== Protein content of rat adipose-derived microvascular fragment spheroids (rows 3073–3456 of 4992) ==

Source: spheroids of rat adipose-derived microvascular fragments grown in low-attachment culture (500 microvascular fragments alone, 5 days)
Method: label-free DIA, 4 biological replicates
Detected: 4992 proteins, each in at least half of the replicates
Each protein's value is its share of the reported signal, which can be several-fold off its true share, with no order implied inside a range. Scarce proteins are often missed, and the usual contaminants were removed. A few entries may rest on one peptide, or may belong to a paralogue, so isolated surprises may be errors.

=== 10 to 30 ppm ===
Aaas (Aladin WD repeat nucleoporin)
AABR07067339.1 (Uncharacterized protein)
Aamp (Angio-associated, migratory cell protein)
Aarsd1 (Alanyl-tRNA editing protein Aarsd1)
Aasdhppt (L-aminoadipate-semialdehyde dehydrogenase-phosphopantetheinyl transferase)
Abca8a (ATP-binding cassette, subfamily A (ABC1), member 8a)
Abcb7 (Iron-sulfur clusters transporter ABCB7, mitochondrial)
Abr (Active breakpoint cluster region-related protein)
Acot13 (Acyl-CoA thioesterase 13)
Ado (2-aminoethanethiol dioxygenase)
Aga (N(4)-(Beta-N-acetylglucosaminyl)-L-asparaginase)
Akap1 (A-kinase anchor protein 1, mitochondrial)
Amy1 (Alpha-amylase)
Anapc2 (Anaphase-promoting complex subunit 2)
Anapc4 (Anaphase-promoting complex subunit 4)
Anapc7 (Anaphase promoting complex subunit 7)
Ankmy2 (Ankyrin repeat and MYND domain containing 2)
Apaf1 (Apoptotic protease-activating factor 1)
Apbb1ip (Amyloid beta precursor protein binding family B member 1 interacting protein)
Aplp2 (Amyloid beta precursor like protein 2)
Appl1 (Adaptor protein, phosphotyrosine interacting with PH domain and leucine zipper 1)
Arrb1 (Beta-arrestin-1)
Atp2c1 (Calcium-transporting ATPase type 2C member 1)
Atxn2 (Ataxin 2)
Bak1 (BCL2-antagonist/killer 1)
Bccip (BRCA2 and CDKN1A interacting protein)
Bcl2l1 (Bcl-2-like protein 1)
Bcs1l (Mitochondrial chaperone BCS1)
Bdh2 (Dehydrogenase/reductase SDR family member 6)
Bnip3l (BCL2 interacting protein 3 like)
Brd4 (Bromodomain containing 4)
Brd9 (Bromodomain containing 9)
Btd (Biotinidase)
C10h5orf15 (Similar to HTGN29 protein)
C1s (Complement C1s subcomponent)
Cadm1 (Cell adhesion molecule 1)
Cant1 (Soluble calcium-activated nucleotidase 1)
Casp8 (Caspase-8)
Casp9 (Caspase-9)
Cbl (E3 ubiquitin-protein ligase CBL)
Ccdc134 (Coiled-coil domain-containing protein 134)
Ccl7 (C-C motif chemokine 7)
Cd276 (CD276 antigen)
Cdc23 (Cell division cycle 23)
Cdc26 (Anaphase-promoting complex subunit CDC26)
Cdc5l (Cell division cycle 5-like protein)
Cdh5 (Cadherin 5)
Cdk9 (Cyclin-dependent kinase 9)
Cds2 (Phosphatidate cytidylyltransferase 2)
Cebpb (CCAAT/enhancer-binding protein beta)
Cemip2 (hyaluronoglucosaminidase)
Cep170 (Centrosomal protein 170)
Cfdp1 (Craniofacial development protein 1)
Champ1 (Chromosome alignment maintaining phosphoprotein 1)
Chi3l1 (Chitinase-3-like protein 1)
Chmp6 (Charged multivesicular body protein 6)
Chrac1 (Chromatin accessibility complex subunit 1)
Ciao1 (Probable cytosolic iron-sulfur protein assembly protein CIAO1)
Clpb (Mitochondrial disaggregase)
Cmc4 (Uncharacterized protein)
Cnot10 (CCR4-NOT transcription complex subunit 10)
Cnot3 (CCR4-NOT transcription complex, subunit 3)
Cnot9 (CCR4-NOT transcription complex subunit 9)
Coa6 (Cytochrome c oxidase assembly factor 6)
Commd1 (COMMD1 N-terminal domain-containing protein)
Commd5 (COMM domain-containing protein 5)
Commd6 (COMM domain containing 6)
Copz2 (Coatomer subunit zeta)
Cpb2 (Carboxypeptidase B2)
Cryab (Alpha-crystallin B chain)
Cryl1 (Lambda-crystallin homolog)
Csnk2a2 (Casein kinase 2 alpha 2)
Cttnbp2nl (CTTNBP2 N-terminal like)
Daglb (Diacylglycerol lipase-beta)
Dcx (Neuronal migration protein doublecortin)
Ddah1 (N(G),N(G)-dimethylarginine dimethylaminohydrolase 1)
Ddx42 (DEAD-box helicase 42)
Dis3 (DIS3 homolog, exosome endoribonuclease and 3'-5' exoribonuclease)
Dlgap4 (Disks large-associated protein 4)
Dnajb6 (DnaJ homolog subfamily B member 6)
Dnajc1 (DnaJ heat shock protein family (Hsp40) member C1)
Dnajc19 (DnaJ heat shock protein family (Hsp40) member C19)
Dohh (Deoxyhypusine hydroxylase)
Drap1 (Dr1-associated corepressor)
Dynlt3 (Dynein light chain Tctex-type 3)
Eefsec (Eukaryotic elongation factor, selenocysteine-tRNA-specific)
Efemp2 (EGF containing fibulin extracellular matrix protein 2)
Egln1 (Egl nine homolog 1)
Ehbp1l1 (EH domain binding protein 1-like 1)
Eipr1 (EARP and GARP complex-interacting protein 1)
Elp3 (Elongator complex protein 3)
Emcn (Endomucin)
Eml1 (Echinoderm microtubule-associated protein-like 1)
Enah (ENAH, actin regulator)
ENSRNOG00000063280 (Ribosomal protein S5 C-terminal domain-containing protein)
ENSRNOG00000066477 (N-alpha-acetyltransferase 50)
Eny2 (Transcription and mRNA export factor ENY2)
Eogt (EGF domain-specific O-linked N-acetylglucosamine transferase)
Epb41l3 (Erythrocyte membrane protein band 4.1-like 3)
Epn1 (Epsin-1)
Epn2 (Epsin-2)
Epx (Eosinophil peroxidase)
Exosc4 (Exosome component 4)
Faf1 (FAS-associated factor 1)
Fam91a1 (Fam91a1 protein)
Fam98c (Family with sequence similarity 98, member C)
Fbxo30 (F-box only protein 30)
Fcgr2 (Low affinity immunoglobulin gamma Fc region receptor II)
Fermt3 (FERM domain containing kindlin 3)
Fhl3 (Four and a half LIM domains 3)
Fmod (Fibromodulin)
Fmr1 (Fragile X messenger ribonucleoprotein 1)
Foxk1 (Forkhead box K1)
Fzd1 (Frizzled-1)
Galnt7 (N-acetylgalactosaminyltransferase 7)
Gapvd1 (GTPase activating protein and VPS9 domains 1)
Gfer (FAD-linked sulfhydryl oxidase ALR)
Gfm2 (Ribosome-releasing factor 2, mitochondrial)
Ggct (Gamma-glutamyl cyclotransferase)
Git2 (ARF GTPase-activating protein GIT2)
Glt8d1 (Glycosyltransferase 8 domain-containing protein 1)
Gnb4 (Guanine nucleotide-binding protein subunit beta-4)
Golga3 (Golgin A3)
Golga4 (Golgin subfamily A member 4)
Gpr107 (Protein GPR107)
Grb10 (Growth factor receptor-bound protein 10)
Grhpr (Glyoxylate and hydroxypyruvate reductase)
Grwd1 (Glutamate-rich WD repeat-containing protein 1)
Gsk3a (Glycogen synthase kinase-3 alpha)
Gsta6 (Glutathione S-transferase A6)
Gtf2f2 (General transcription factor IIF subunit 2)
Gtf2i (General transcription factor II-I)
Hccs (Holocytochrome c-type synthase)
Hexim1 (Protein HEXIM1)
Higd2a (HIG1 hypoxia inducible domain family, member 2A)
Hmgn3 (High mobility group nucleosome-binding domain-containing protein 3)
Hs2st1 (Heparan sulfate 2-O-sulfotransferase 1)
Hsbp1 (Heat shock factor-binding protein 1)
Hscb (HscB mitochondrial iron-sulfur cluster co-chaperone)
Hspa14 (Heat shock 70 kDa protein 14)
Htatsf1 (HIV-1 Tat specific factor 1)
Htt (Huntingtin)
Iba57 (Iron-sulfur cluster assembly factor IBA57)
Ido1 (Indoleamine 2,3-dioxygenase 1)
Ifgga2l1 (Similar to interferon-inducible GTPase)
Igbp1 (Immunoglobulin-binding protein 1)
Igf2bp2 (Insulin-like growth factor 2 mRNA binding protein 2)
Ikbkg (NF-kappa-B essential modulator)
Il6st (Interleukin-6 receptor subunit beta)
Impdh1 (Inosine-5'-monophosphate dehydrogenase 1)
Irf3 (Interferon regulatory factor 3)
Itm2b (Integral membrane protein 2B)
Jam2 (Junctional adhesion molecule 2)
Jpt1 (Jupiter microtubule associated homolog 1)
Jtb (Protein JTB)
Kdm1a (Lysine-specific histone demethylase)
Kiaa2013 (Similar to RIKEN cDNA 2510039O18)
Kif13b (Kinesin family member 13B)
Kif2a (Kinesin-like protein KIF2A)
Klc2 (Kinesin light chain)
Kti12 (Protein KTI12 homolog)
L3hypdh (trans-L-3-hydroxyproline dehydratase)
Lacc1 (Laccase domain containing 1)
Lancl1 (Glutathione S-transferase LANCL1)
Larp4 (La ribonucleoprotein 4)
Larp4b (La ribonucleoprotein 4B)
Lcmt1 (Leucine carboxyl methyltransferase 1)
Lhpp (Phospholysine phosphohistidine inorganic pyrophosphate phosphatase)
Lmnb1 (Lamin-B1)
LOC681314 (Similar to BAX protein, cytoplasmic isoform delta)
Lpgat1 (Lysophosphatidylglycerol acyltransferase 1)
Lsm1 (U6 snRNA-associated Sm-like protein LSm1)
Luc7l (LUC7-like)
Lyrm4 (LYR motif containing 4)
Manbal (Mannosidase beta like)
Mapk1ip1l (Mitogen-activated protein kinase 1 interacting protein 1-like)
Mapre3 (Microtubule-associated protein RP/EB family member 3)
Mccc2 (Methylcrotonoyl-CoA carboxylase beta chain, mitochondrial)
Mcee (Methylmalonyl CoA epimerase)
Mcl1 (Induced myeloid leukemia cell differentiation protein Mcl-1 homolog)
Mcm7 (DNA replication licensing factor MCM7)
Mettl26 (Methyltransferase-like 26)
Mettl7a (Methyltransferase like 7A)
Mgat1 (Alpha-1,3-mannosyl-glycoprotein 2-beta-N-acetylglucosaminyltransferase)
Mgmt (Methylated-DNA--protein-cysteine methyltransferase)
Mindy1 (Ubiquitin carboxyl-terminal hydrolase MINDY-1)
Mpv17 (Mitochondrial inner membrane protein Mpv17)
Mrgprf (Mas-related G-protein coupled receptor member F)
Mroh1 (Maestro heat-like repeat family member 1)
Mrpl1 (Mitochondrial ribosomal protein L1)
Mrpl14 (Large ribosomal subunit protein uL14m)
Mrpl16 (Large ribosomal subunit protein uL16m)
Mrpl19 (Mitochondrial ribosomal protein L19)
Mrpl2 (Large ribosomal subunit protein uL2m)
Mrpl27 (Mitochondrial ribosomal protein L27)
Mrpl37 (Large ribosomal subunit protein mL37)
Mrpl39 (Mitochondrial ribosomal protein L39)
Mrpl43 (Mitochondrial ribosomal protein L43)
Mrpl48 (Mitochondrial ribosomal protein L48)
Mrpl49 (39S ribosomal protein L49, mitochondrial)
Mrpl58 (Mitochondrial ribosomal protein L58)
Mrps17 (Mitochondrial ribosomal protein S17)
Mrps28 (Mitochondrial ribosomal protein S28)
Mrps9 (Mitochondrial ribosomal protein S9)
Msi2 (Musashi RNA-binding protein 2)
Mt-nd4 (NADH-ubiquinone oxidoreductase chain 4)
Mthfd2 (methenyltetrahydrofolate cyclohydrolase)
Myo1e (Unconventional myosin-Ie)
Myo9b (Unconventional myosin-IXb)
Nadk (NAD(+) kinase)
Nanp (N-acylneuraminate-9-phosphatase)
Nat1 (Arylamine N-acetyltransferase 1)
Ncbp2 (Nuclear cap-binding protein subunit 2)
Ndrg2 (Protein NDRG2)
Ndufa10 (NADH dehydrogenase [ubiquinone] 1 alpha subcomplex subunit 10, mitochondrial)
Ndufa11 (NADH dehydrogenase [ubiquinone] 1 alpha subcomplex subunit 11)
Ndufa2 (NADH dehydrogenase [ubiquinone] 1 alpha subcomplex subunit 2)
Ndufaf1 (Complex I intermediate-associated protein 30, mitochondrial)
Ndufaf5 (Arginine-hydroxylase NDUFAF5, mitochondrial)
Nelfcd (Negative elongation factor complex member C/D)
Nme3 (Nucleoside diphosphate kinase)
Nmes1 (Normal mucosa of esophagus-specific gene 1 protein)
Nmi (N-myc (and STAT) interactor)
Nmral1 (NmrA-like family domain-containing protein 1)
Nosip (Nitric oxide synthase-interacting protein)
Nt5c3a (5'-nucleotidase)
Nt5c3b (7-methylguanosine phosphate-specific 5'-nucleotidase)
Ntmt1 (N-terminal Xaa-Pro-Lys N-methyltransferase 1)
Ntpcr (Nucleoside-triphosphatase, cancer-related)
Nudt19 (Acyl-coenzyme A diphosphatase NUDT19)
Nup50 (Nuclear pore complex protein Nup50)
Odr4 (Protein odr-4 homolog)
Osbpl8 (Oxysterol-binding protein)
Osgep (tRNA N6-adenosine threonylcarbamoyltransferase)
Otud6b (ubiquitinyl hydrolase 1)
P20759 (Ig gamma-1 chain C region)
Pcid2 (PCI domain-containing protein 2)
Pdcd4 (Programmed cell death protein 4)
Pde12 (2',5'-phosphodiesterase 12)
Pde4d (3',5'-cyclic-AMP phosphodiesterase 4D)
Pdk1 ([Pyruvate dehydrogenase (acetyl-transferring)] kinase isozyme 1, mitochondrial)
Pdp1 ([Pyruvate dehydrogenase [acetyl-transferring]]-phosphatase 1, mitochondrial)
Pdxp (Chronophin)
Pex11b (Peroxisomal biogenesis factor 11 beta)
Pex14 (Peroxisomal membrane protein PEX14)
Phax (Phosphorylated adapter RNA export protein)
Pld4 (Phospholipase D family, member 4)
Plekha5 (Pleckstrin homology domain containing A5)
Pm20d1 (Peptidase M20 domain containing 1)
Pnpt1 (polyribonucleotide nucleotidyltransferase)
Polr1c (DNA-directed RNA polymerases I and III subunit RPAC1)
Polr2e (DNA-directed RNA polymerases I, II, and III subunit RPABC1)
Ppfibp1 (PPFIA binding protein 1)
Ppm1b (Protein phosphatase 1B)
Ppox (Amine oxidase)
Ppp1r12a (Protein phosphatase 1 regulatory subunit 12A)
Ppp1r13l (Protein phosphatase 1, regulatory subunit 13 like)
Ppp2r5e (Serine/threonine-protein phosphatase 2A 56 kDa regulatory subunit)
Ppp4r2 (Protein phosphatase 4, regulatory subunit 2)
Ppt2 (Lysosomal thioesterase PPT2)
Prkag1 (5'-AMP-activated protein kinase subunit gamma-1)
Prnp (Major prion protein)
Prpf8 (Pre-mRNA processing factor 8)
Prpsap1 (Phosphoribosyl pyrophosphate synthase-associated protein 1)
Prune1 (Exopolyphosphatase PRUNE1)
Psme4 (Proteasome activator subunit 4)
Psmg3 (Proteasome assembly chaperone 3)
Ptcd3 (Pentatricopeptide repeat domain 3)
Ptrhd1 (aminoacyl-tRNA hydrolase)
Pxdn (Peroxidasin)
Pycard (PYD and CARD domain containing)
Pym1 (PYM homolog 1, exon junction complex associated factor)
Rab11fip5 (RAB11 family interacting protein 5)
Rab3gap2 (Rab3 GTPase-activating protein non-catalytic subunit)
Rabep2 (Rab GTPase-binding effector protein 2)
Rb1cc1 (RB1-inducible coiled-coil 1)
Rbm26 (RNA binding motif protein 26)
Rbp7 (Retinol binding protein 7)
Reep3 (Receptor expression-enhancing protein)
Relch (RAB11 binding and LisH domain, coiled-coil and HEAT repeat containing)
Rhbdd1 (Rhomboid-related protein 4)
Rhot2 (Mitochondrial Rho GTPase 2)
Rig1 (RNA helicase)
Ripk3 (Receptor-interacting serine/threonine-protein kinase 3)
Ripor1 (Rho family-interacting cell polarization regulator 1)
Rnf114 (E3 ubiquitin-protein ligase RNF114)
Rprd1a (Regulation of nuclear pre-mRNA domain-containing protein)
RT1-DMb (Hla-dmb protein)
Scly (Selenocysteine lyase)
Scyl1 (N-terminal kinase-like protein)
Sdhc (Succinate dehydrogenase cytochrome b560 subunit, mitochondrial)
Sdhd (Succinate dehydrogenase [ubiquinone] cytochrome b small subunit, mitochondrial)
Selenoi (Selenoprotein I)
Sf3b6 (Splicing factor 3B, subunit 6)
Sh3bgrl2 (SH3 domain-binding glutamic acid-rich-like protein)
Sh3kbp1 (SH3 domain-containing kinase-binding protein 1)
Shfl (Shiftless antiviral inhibitor of ribosomal frameshifting protein homolog)
Shmt1 (Serine hydroxymethyltransferase)
Siglec1 (Sialic acid binding Ig like lectin 1)
Slc12a7 (Solute carrier family 12 member 7)
Slc29a3 (Equilibrative nucleoside transporter 3)
Slc2a4 (Solute carrier family 2, facilitated glucose transporter member 4)
Slc35a1 (Solute carrier family 35 member A1)
Slc35b1 (Solute carrier family 35 member B1)
Slc35b2 (Solute carrier family 35 member B2)
Slc39a1 (Slc39a1 protein)
Slc4a2 (Anion exchange protein 2)
Slc66a3 (Solute carrier family 66 member 3)
Slfn5 (Schlafen family member 5)
Smad1 (Mothers against decapentaplegic homolog 1)
Smad2 (Mothers against decapentaplegic homolog 2)
Smim20 (Small integral membrane protein 20)
Smyd5 (Histone-lysine N-trimethyltransferase SMYD5)
Sort1 (Sortilin)
Spart (Spartin)
Sptlc2 (Serine palmitoyltransferase 2)
Srpk1 (SRSF protein kinase 1)
Ssrp1 (FACT complex subunit SSRP1)
Stard5 (StAR-related lipid transfer domain containing 5)
Stim1 (Stromal interaction molecule 1)
Stk38l (Serine/threonine kinase 38 like)
Strn4 (Striatin 4)
Sumf1 (Sulfatase modifying factor 1)
Sun2 (Sad1 and UNC84 domain containing 2)
Surf1 (Surfeit locus protein 1)
Sympk (Symplekin)
Syngr2 (Synaptogyrin-2)
Tatdn1 (TatD DNase domain containing 1)
Tbc1d23 (TBC1 domain family member 23)
Tbcc (Tubulin folding cofactor C)
Tbcd (Tubulin-specific chaperone D)
Tbce (Tubulin-specific chaperone E)
Tbrg4 (FAST kinase domain-containing protein 4)
Tgfbi (Transforming growth factor, beta induced)
Tgfbr2 (TGF-beta receptor type-2)
Timm21 (Mitochondrial import inner membrane translocase subunit Tim21)
Tjap1 (Tight junction associated protein 1)
Tm9sf1 (Transmembrane 9 superfamily member 1)
Tmem245 (Transmembrane protein 245)
Tmf1 (TATA element modulatory factor 1)
Tmlhe (Trimethyllysine dioxygenase, mitochondrial)
Tnrc6b (Trinucleotide repeat containing adaptor 6B)
Tns1 (Tensin 1)
Tomm7 (Mitochondrial import receptor subunit TOM7 homolog)
Tor1a (Torsin-1A)
Tpbg (Trophoblast glycoprotein)
Tppp3 (Tubulin polymerization-promoting protein family member 3)
Tprg1l (Tumor protein p63-regulated gene 1-like protein)
Tra2b (Transformer-2 protein homolog beta)
Tram1 (Translocating chain-associated membrane protein 1)
Trappc13 (Trafficking protein particle complex subunit 13)
Trappc2b (Trafficking protein particle complex subunit 2B)
Trmt1l (tRNA (guanine(27)-N(2))-dimethyltransferase)
Trpv2 (Transient receptor potential cation channel subfamily V member 2)
Ttc33 (Tetratricopeptide repeat domain 33)
Tubal3 (Tubulin alpha chain)
Tubb2b (Tubulin beta-2B chain)
Ube2a (Ubiquitin-conjugating enzyme E2A)
Ube2b (Ubiquitin-conjugating enzyme E2 B)
Ube2e2 (Ubiquitin-conjugating enzyme E2E 2)
Ube3c (HECT-type E3 ubiquitin transferase)
Ube4a (Ubiquitin conjugation factor E4 A)
Ube4b (Ubiquitin conjugation factor E4)
Ubfd1 (Ubiquitin family domain containing 1)
Uck2 (Uridine-cytidine kinase 2)
Use1 (Vesicle transport protein USE1)
Usp19 (Ubiquitin carboxyl-terminal hydrolase 19)
Uvrag (UV radiation resistance associated)
Uxs1 (UDP-glucuronic acid decarboxylase 1)
Vcpip1 (Deubiquitinating protein VCPIP1)
Vps37c (VPS37C subunit of ESCRT-I)
Vps4a (Vacuolar protein sorting-associated protein 4A)
Vwa8 (von Willebrand factor A domain containing 8)
Wdr18 (WD repeat-containing protein 18)
Xpnpep3 (Xaa-Pro aminopeptidase 3)
Xpot (Exportin-T)
Xrcc5 (X-ray repair cross-complementing protein 5)
Xrcc6 (X-ray repair cross complementing 6)
Yipf6 (Protein YIPF6)
Ythdf2 (YTH domain-containing family protein)
Zfyve16 (Zinc finger FYVE-type containing 16)
Znf622 (Cytoplasmic 60S subunit biogenesis factor ZNF622)
Zw10 (Centromere/kinetochore protein zw10 homolog)
Zwint (Outer kinetochore KNL1 complex subunit ZWINT)